== Maltotriose ==

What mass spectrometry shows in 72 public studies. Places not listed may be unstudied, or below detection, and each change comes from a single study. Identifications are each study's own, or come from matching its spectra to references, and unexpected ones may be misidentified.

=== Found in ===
  liver (Mus musculus) | 10 studies
  blood plasma (Homo sapiens) | 8 studies
  heart (Mus musculus) | 4 studies
  feces (Homo sapiens) | 3 studies
  lung (Mus musculus) | 3 studies
  cecal contents (Mus musculus) | 3 studies
  blood serum (Mus musculus) | 3 studies
  blood serum (Homo sapiens) | 2 studies
  saliva (Homo sapiens) | 2 studies
  liver (Homo sapiens) | 2 studies
  right ventricle (Rattus norvegicus) | 2 studies
  bulb (Allium sativum) | 1 study
  cultured cells (Auxenochlorella protothecoides) | 1 study
  blood plasma (Bos taurus) | 1 study
  uterine fluid (Bos taurus) | 1 study
  skeletal muscle (Bos taurus) | 1 study
  leaf (Brassica nigra) | 1 study
  duodenum (Canis lupus familiaris) | 1 study
  ileum (Canis lupus familiaris) | 1 study
  colon (Canis lupus familiaris) | 1 study
  rectum (Canis lupus familiaris) | 1 study
  cultured cells (Chlamydomonas reinhardtii) | 1 study
  whole body (Drosophila melanogaster) | 1 study
  head (Drosophila melanogaster) | 1 study
  fruit (Eriobotrya japonica) | 1 study
  cultured cells (Escherichia coli) | 1 study
  feces (Felis catus) | 1 study
  fruit (Fragaria x ananassa) | 1 study
  MDA-MB-468 cells (Homo sapiens) | 1 study
  scalp (Homo sapiens) | 1 study
  PC-3 cells (Homo sapiens) | 1 study
  K562 cells (Homo sapiens) | 1 study
  breast milk (Homo sapiens) | 1 study
  cerebellum (Homo sapiens) | 1 study
  inferior temporal gyrus (Homo sapiens) | 1 study
  cerebrospinal fluid (Homo sapiens) | 1 study
  red blood cells (Homo sapiens) | 1 study
  blood (Homo sapiens) | 1 study
  MDS-L cells (Homo sapiens) | 1 study
  leaf (Lactuca sativa) | 1 study
  fruit (Malus domestica) | 1 study
  pupa (Megachile rotundata) | 1 study
  juvenile (Metacarcinus magister) | 1 study
  hindbrain (Mus musculus) | 1 study
  kidney (Mus musculus) | 1 study
  cecal contents (Mus musculus with Clostridioides difficile) | 1 study
  cecal contents (Mus musculus with Clostridium sporogenes) | 1 study
  feces (Mus musculus with Clostridium sporogenes) | 1 study
  urine (Mus musculus) | 1 study
  cecal contents (Mus musculus with Bacteroides thetaiotaomicron with Clostridium sporogenes with Escherichia coli) | 1 study
  cecal contents (Mus musculus with Bacteroides thetaiotaomicron with Clostridium sporogenes with Escherichia coli with Clostridioides difficile) | 1 study
  feces (Mus musculus) | 1 study
  skeletal muscle (tibialis anterior) (Mus musculus) | 1 study
  skeletal muscle (upper arm) (Mus musculus) | 1 study
  spleen and lymph node CD8+ T cells (Mus musculus) | 1 study
  cecal contents (Mus musculus with Eggerthella lenta) | 1 study
  large intestine contents (Mus musculus) | 1 study
  large intestine contents (Mus musculus with Eggerthella lenta) | 1 study
  small intestine contents (Mus musculus) | 1 study
  small intestine contents (Mus musculus with Eggerthella lenta) | 1 study
  colon contents (Mus musculus) | 1 study
  amygdala (Mus musculus) | 1 study
  blood plasma (Mus musculus) | 1 study
  leaf (Ocimum basilicum) | 1 study
  acorn (Quercus ilex) | 1 study
  leaf (Quercus ilex) | 1 study
  root (Quercus ilex) | 1 study
  heart (Rattus norvegicus) | 1 study
  liver (Rattus norvegicus) | 1 study
  blood serum (Rattus norvegicus) | 1 study
  hippocampus (Rattus norvegicus) | 1 study
  esophageal epithelium (Rattus norvegicus) | 1 study
  cultured cells (Salmonella enterica) | 1 study
  fruit (Solanum lycopersicum) | 1 study
  cultured cells (Streptococcus gordonii) | 1 study
  cultured cells (Streptococcus oralis) | 1 study
  feces (Sus scrofa) | 1 study
  feces (Sus scrofa with Escherichia coli) | 1 study
  liver (Sus scrofa) | 1 study
  feces (microbial community with Mus musculus) | 1 study

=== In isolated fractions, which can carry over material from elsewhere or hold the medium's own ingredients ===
  cultured cells, culture medium (Escherichia coli) | 1 study

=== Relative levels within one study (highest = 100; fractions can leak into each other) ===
  Canis lupus familiaris: rectum 100, colon 63, ileum 49, duodenum 28
  Quercus ilex: acorn 100, leaf 20, root 9

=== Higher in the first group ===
  wild-type C. difficile R20291 infection vs uninfected, in cecal contents of gnotobiotic Swiss Webster mice colonized with B. thetaiotaomicron, C. sporogenes and E. coli: 19-fold (n=4)
  wild-type vs toxin-deficient C. difficile R20291 infection, in cecal contents of gnotobiotic Swiss Webster mice colonized with B. thetaiotaomicron, C. sporogenes and E. coli: 15-fold (n=5)
  ridA Rid2 Rid7 triple knockout vs wild type, in Salmonella enterica cells grown in M9 minimal medium: 2.5-fold (n=6)
  clindamycin with placebo (days 26-28) vs baseline, in feces of healthy adult domestic shorthair cats: 11-fold (n=8)
  clindamycin with synbiotic (days 26-28) vs baseline, in feces of healthy adult domestic shorthair cats: 5.9-fold (n=8)
  clindamycin with placebo (end of 21-day treatment) vs baseline, in feces of healthy adult domestic shorthair research cats: 5.4-fold (n=4)
  methyl jasmonate vs mock-sprayed control, in leaves of 4-week-old Brassica nigra plants: 3.1-fold (n=10)
  Pieris brassicae caterpillar herbivory vs no herbivory, in leaves of 4-week-old Brassica nigra plants: 1.5-fold (n=10)
  methyl jasmonate pre-treatment vs none, both fed on by Pieris brassicae caterpillars, in leaves of 4-week-old Brassica nigra plants: 2.2-fold (n=17)
  CDAHFD for 1 week vs standard chow diet, in liver of adult male C57BL/6J mice: 9.7-fold (n=6)
  CDAHFD for 8 weeks vs standard chow diet, in liver of adult male C57BL/6J mice: 7-fold (n=6)
  CDAHFD for 12 weeks vs standard chow diet, in liver of adult male C57BL/6J mice: 6.1-fold (n=6)

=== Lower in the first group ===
  30 h after C. difficile challenge vs before challenge, in cecal content of cefoperazone-treated adult C57BL/6 mice: 6.5-fold (n=7)
  restraint stress (collected immediately) vs naive, in caecal contents of adult male conventional C57BL/6J mice: 1.9-fold (n=7)
  restraint stress (collected 45 min later) vs naive, in caecal contents of adult male conventional C57BL/6J mice: 3.1-fold (n=7)
  Pseudomonas aeruginosa sepsis (18 h) vs saline infusion, in liver of pigs: 20-fold (n=9)
  beta-thalassemia model vs wild type, in liver of aged mice vs liver of aged C57BL/6 mice: 3.7-fold (n=9)
  homocysteine medium (8 h) vs methionine medium, in human MDA-MB-468 breast cancer cells: 2.5-fold (n=4)
  homocysteine medium (12 h) vs methionine medium, in human MDA-MB-468 breast cancer cells: 1.7-fold (n=4)
  homocysteine medium (24 h) vs methionine medium, in human MDA-MB-468 breast cancer cells: 2.8-fold (n=4)
  homocysteine medium (48 h) vs methionine medium, in human MDA-MB-468 breast cancer cells: 2-fold (n=4)
  cows with metritis vs matched cows without metritis, on the day of metritis diagnosis, in uterine fluid of Holstein dairy cows: 1.7-fold (n=52)

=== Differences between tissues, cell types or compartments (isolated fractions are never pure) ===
  leaf vs acorn, in Quercus ilex: 3.9-fold lower (n=3)
  root vs leaf, in Quercus ilex: 2.2-fold lower (n=3)